# PC 37:3

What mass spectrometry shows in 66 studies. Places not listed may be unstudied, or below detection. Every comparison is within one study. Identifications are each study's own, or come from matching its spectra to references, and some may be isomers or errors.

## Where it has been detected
  blood plasma (Homo sapiens); 12 studies
  liver (Mus musculus); 6 studies
  blood serum (Homo sapiens); 4 studies
  kidney (Mus musculus); 3 studies
  skeletal muscle (Mus musculus); 3 studies
  blood plasma (Rattus norvegicus); 3 studies
  Huh-7 Lok cells (Homo sapiens); 2 studies
  blood plasma (Mus musculus); 2 studies
  sciatic nerve (Mus musculus); 2 studies
  blood serum (Mus musculus); 2 studies
  basal ganglia (Mus musculus); 2 studies
  cerebellum (Mus musculus); 2 studies
  cerebral cortex (Mus musculus); 2 studies
  hippocampus (Mus musculus); 2 studies
  hypothalamus (Mus musculus); 2 studies
  medulla (Mus musculus); 2 studies
  midbrain (Mus musculus); 2 studies
  olfactory bulb (Mus musculus); 2 studies
  pons (Mus musculus); 2 studies
  thalamus (Mus musculus); 2 studies
  lung airways (Mus musculus); 2 studies
  heart (Mus musculus); 2 studies
  eggs (Aedes albopictus); 1 study
  blood plasma (Bos taurus); 1 study
  follicular fluid (Bos taurus); 1 study
  duodenum (Canis lupus familiaris); 1 study
  ileum (Canis lupus familiaris); 1 study
  skeletal muscle (Danio rerio); 1 study
  whole body (Haemonchus contortus); 1 study
  HEK293 cells (Homo sapiens); 1 study
  MDA-MB-468 cells (Homo sapiens); 1 study
  Huh7 cells (Homo sapiens); 1 study
  pancreatic cyst fluid (Homo sapiens); 1 study
  skeletal muscle (Homo sapiens); 1 study
  muscle (Homo sapiens); 1 study
  K562 cells (Homo sapiens); 1 study
  iPSC-derived cardiomyocytes (Homo sapiens); 1 study
  breast milk (Homo sapiens); 1 study
  liver (Homo sapiens); 1 study
  prostate (Homo sapiens); 1 study
  22Rv1 cells (Homo sapiens); 1 study
  umbilical cord blood plasma (Homo sapiens); 1 study
  cord blood plasma (Homo sapiens); 1 study
  A375 cells (Homo sapiens); 1 study
  HCT116 spheroids (Homo sapiens); 1 study
  HT-29 spheroids (Homo sapiens); 1 study
  MIA PaCa-2 cells (Homo sapiens); 1 study
  frontal cortex (Homo sapiens); 1 study
  blood (Homo sapiens); 1 study
  adrenal gland (Mus musculus); 1 study
  brown adipose tissue (Mus musculus); 1 study
  ear skin (Mus musculus); 1 study
  small intestine (Mus musculus); 1 study
  testis (Mus musculus); 1 study
  white adipose tissue (Mus musculus); 1 study
  cecal contents (Mus musculus); 1 study
  proximal small intestine (Mus musculus); 1 study
  distal small intestine (Mus musculus); 1 study
  gastric antrum (Mus musculus); 1 study
  gastric corpus (Mus musculus); 1 study
  retina (Mus musculus); 1 study
  dorsal root ganglion (Mus musculus); 1 study
  epididymal adipose tissue (Mus musculus); 1 study
  cecum (Mus musculus); 1 study
  cecum (Mus musculus with Bacteroides thetaiotaomicron); 1 study
  blood serum (Mus musculus with Toxoplasma gondii); 1 study
  lung (Mus musculus); 1 study
  mPDAC1 cells (Mus musculus); 1 study
  pancreatic cancer cells (Mus musculus); 1 study
  brain (Mus musculus); 1 study
  supraspinatus muscle (Rattus norvegicus); 1 study
  blood serum (Rattus norvegicus); 1 study
  hippocampus (Rattus norvegicus); 1 study
  gastrocnemius muscle (Rattus norvegicus); 1 study
  heart (Rattus norvegicus); 1 study
  kidney (Rattus norvegicus); 1 study
  lung (Rattus norvegicus); 1 study
  liver (Rattus norvegicus); 1 study

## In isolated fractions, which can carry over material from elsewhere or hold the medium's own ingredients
  blood plasma, HDL (Homo sapiens); 1 study
  frontal cortex, extracellular vesicles (Homo sapiens); 1 study
  gastric antrum, isolated glands (Mus musculus); 1 study
  gastric corpus, isolated glands (Mus musculus); 1 study

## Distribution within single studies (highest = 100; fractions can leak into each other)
  Mus musculus: medulla 100, pons 79, thalamus 78, cerebellum 67, down to hippocampus 20

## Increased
  heart of 75-day-old mice | CHCHD10 S55L mutant vs wild type, both on control diet | 3.8x (n=8)
  liver of male C57BL/6J mice | aged (112 weeks) vs young (8 weeks) | 1.7x (n=5)
  liver of male humanized PPARa mice | PFOA vs vehicle | 2.4x (n=5)
  microdissected lung conducting airways of female mice | naphthalene (24 h) vs control | 1.5x (n=6)
  mouse pancreatic ductal adenocarcinoma mPDAC1 cells cultured in RPMI | alpha-eleostearic acid (50 uM, 24 h) vs vehicle, in RPMI | 3.6x (n=3)
  sciatic nerve of mice | db/db diabetic vs db/m control | 3.1x (n=10)
  differentiated human subcutaneous adipocytes from cultured primary preadipocytes | GNB1 siRNA knockdown vs negative control siRNA | 1.6x (n=3)
  testis of 8-10 week old male C57BL/6J mice | Fads2 knockout vs wild type | 4.2x (n=3)

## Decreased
  blood plasma of rats fed a high-fat diet | after meal vs before meal, high-fat diet | 1.6x (n=10)
  breast milk of lactating women | 3 months after delivery vs at delivery | 1.9x (n=44)
  heart of 75-day-old mice | high fat diet vs control diet, in CHCHD10 S55L heterozygous mice | 1.9x (n=8)
  liver of 8-10 week old male C57BL/6J mice | Fads2 knockout vs wild type | 3.2x (n=3)
  left supraspinatus muscle of rats | 30 days after rotator cuff tear vs before tear | 1.7x (n=5)
  left supraspinatus muscle of rats | 60 days after rotator cuff tear vs before tear | 1.7x (n=5)

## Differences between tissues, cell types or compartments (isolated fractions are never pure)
  brain regions of 92-week-old wild-type C57BL/6N mice | hippocampus vs cerebral cortex | 2.2x lower (n=16)
  brain regions of 92-week-old wild-type C57BL/6N mice | olfactory bulb vs cerebral cortex | 1.5x lower (n=15)